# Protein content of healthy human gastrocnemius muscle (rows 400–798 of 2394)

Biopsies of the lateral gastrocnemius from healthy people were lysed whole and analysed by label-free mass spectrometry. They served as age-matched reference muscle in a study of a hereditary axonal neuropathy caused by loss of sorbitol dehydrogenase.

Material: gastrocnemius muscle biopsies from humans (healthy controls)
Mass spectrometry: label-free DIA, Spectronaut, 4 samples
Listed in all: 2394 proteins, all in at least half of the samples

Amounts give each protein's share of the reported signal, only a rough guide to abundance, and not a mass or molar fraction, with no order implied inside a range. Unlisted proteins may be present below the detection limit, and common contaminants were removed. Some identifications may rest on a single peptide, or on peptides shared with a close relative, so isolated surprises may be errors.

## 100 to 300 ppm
ADSL
AFG2A
AK3
ANXA7
CAPN1
CILP
CISD1
COL14A1
COL4A2
COL5A3
CRAT
CRIP1
DCXR
DSP
EPX
GATAD2A/GATAD2B
IGLV2-8
LRRC47
MACROH2A1
NACA
NDUFA10
NDUFA2
NDUFA8
NDUFB11
PCMT1
POTEI
PRELP
PRKAR2A
RNH1
RPS3
RPS9
SLC4A1
SYNPO2L
TALDO1
TMEM109
TMEM38A
TUBB4A
VCL

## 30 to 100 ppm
ABCA8
ABLIM1
ACAD8
ACADS
ACOT13
ACTN1
ACTR1A
ADH1B
ADH5
ADPRHL1
AFG3L2
AHCY
AHSG
AIFM1
AK2
AKAP1
ALDH1A1
ALDH5A1
ALDH9A1
ALS2
ANAPC1
ANKRD2
ANXA11
AOC3
AP2M1
APEH
APOD
APOE
APOO
APOOL
ARL3
ARPC4
ASPH
ASPN
ASS1
ATP2B1
ATPAF2
BAG3
BDH1
BGN
BSG
BZW1
BZW2
C1QBP
C1S
C8orf48
CACNA2D1
CALR
CAMK2A
CAMK2B
CAMK2D
CANX
CAPN3
CASP3
CAT
CAV1
CAV3
CAVIN3
CCDC12
CCT6A
CCT8
CD9
CDC37
COL5A2
COL6A6
COQ9
CORO1B
CORO6
COX6A2
CPT1B
CRYM
CSTB
CTSD
CUTA
CYB5R3
DBI
DDOST
DDT
DDX39B
DHRS7
DMD
DNMBP
DPYSL3
DUSP3
DYRK4
EEF1B2
EEF1D
EEF1G
EFTUD2
EIF4A2
EIF4B
ELP1
EML2
EML3
EPHX1
ETFDH
FABP5
FAM162A
FBLN5
FITM1
FOXJ1
FTH1
FTL
FUNDC2
FXYD1
GABARAPL2
GAMT
GATD3
GBE1
GBP1
GC
GLRX
GNB2
GOLGA4
GPD2
GPT
GRB2
GRHPR
GSTM3
GSTT1
H2AC11/H2AC7/H2AC20/…
H2AZ1/H2AZ2
HBQ1
HBZ
HEBP2
HIBADH
HIBCH
HK1
HLA-A
HNRNPA2B1
HNRNPC
HNRNPDL
HNRNPM
HNRNPU
HP1BP3
HSD17B10
HSDL2
HSPA5
HSPA6
HSPB3
HSPB8
IDH1
IDH3A
IGHA1
IGKV3-20
IGKV3D-11/IGKV3-11
IGKV4-1
IGLL5
IMPA2
ITIH2
JPH1
JPH2
JUP
KPNA3
LAMB1
LAMB2
LAMTOR2
LANCL1
LASP1
LMNB1
LMOD3
LRPPRC
LRRC20
LSM2
LYPLA1
LZTS1
MAOB
MAP2K3
MAP3K20
MCU
MFAP4
MICOS13
MPDZ
MT-CO1
MT-CYB
MT-ND1
MT-ND4
MT-ND5
MTCH2
MTHFD1
MYBPH
MYH10
MYH11
MYH9
MYL12B/MYL12A
MYL6
MYL9
MYLK2
MYOZ3
MYPN
NAPA
NCL
NDUFA11
NDUFA13
NDUFA5
NDUFA6
NDUFB6
NDUFB7
NDUFB8
NDUFC2
NDUFS6
NFIB
NID1
NID2
NLN
NME1
NME2
NPM1
NT5C1A
NUTF2
OLA1
ORM1
ORM2
PACSIN3
PAICS
PALM2AKAP2
PARVA
PCBD1
PCBD2
PCBP1
PCBP2
PCYOX1
PDHX
PDLIM1
PEPD
PGM5
PGP
PGRMC2
PHKA1
PHKB
PHKG1
PHPT1
PLIN4
PLN
POSTN
PPME1
PPP1CC
PPP1R12C
PPP2CB/PPP2CA
PPP2R1A
PPP3CA
PRCP
PREP
PRKAR1A
PRKDC
PSMA1
PSMA3
PSMA6
PSMA7
PSMB1
PSMB2
PSMB3
PSMB5
PSMB7
PSMC2
PSMC3
PSME1
PSME3
PTGR2
PTPRC
RAB11B
RAB1B
RAB7A
RAC1
RACK1
RAD23A
RAN
RCN2
RHOT1
RPL10A
RPL11
RPL12
RPL13A
RPL18
RPL22
RPL23A
RPL24
RPL26
RPL27
RPL27A
RPL31
RPL4
RPL6
RPL7
RPL8
RPLP0
RPLP2
RPN1
RPS10
RPS12
RPS13
RPS14
RPS15A
RPS16
RPS18
RPS2
RPS24
RPS25
RPS26
RPS28
RPS4X
RPS6
RPS8
RPSA
S100A10
SAE1
SAMM50
SAR1B
SARNP
SBDS
SCCPDH
SEPTIN11
SERPINA3
SERPINB1
SERPINC1
SGCB
SLC12A2
SLC25A20
SLC2A1
SMTNL1
SNRNP70
SNTA1
SNTB2
SOD3
SORBS2
SPAG7
SPTB
STAC3
STBD1
STIP1
SUCLG1
SYNCRIP
SYNPO
SYPL1
TCP1
TGFBI
THOP1
TIPRL
TMOD1
TMT1A
TST
TUBA8
TUBB6
TXNL1
UBA1
UBE2D1/UBE2D4
UBE2L3
UBE2V2
UFM1
UNC45B
USP15
USP5
UTRN
VAPB
VCP
WDR1
XIRP1
YBX1
YBX3
YWHAZ
ZC3HAV1L